# Copper transport protein ctr4 (ctr4) in Schizosaccharomyces pombe

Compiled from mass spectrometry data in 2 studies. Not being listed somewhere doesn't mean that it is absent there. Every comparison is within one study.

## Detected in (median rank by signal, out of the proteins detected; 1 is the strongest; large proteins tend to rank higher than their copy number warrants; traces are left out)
• cultured cells | #1300 of 3600 (1 study)

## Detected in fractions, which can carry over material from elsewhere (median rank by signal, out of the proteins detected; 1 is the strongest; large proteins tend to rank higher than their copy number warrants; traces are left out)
• cultured cells, culture medium | #380 of 2800 (1 study)

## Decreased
• phosphate starvation for 12 h vs phosphate-replete medium, in culture medium of Schizosaccharomyces pombe cells grown in defined synthetic medium for 12 h: 2.8x (n=3)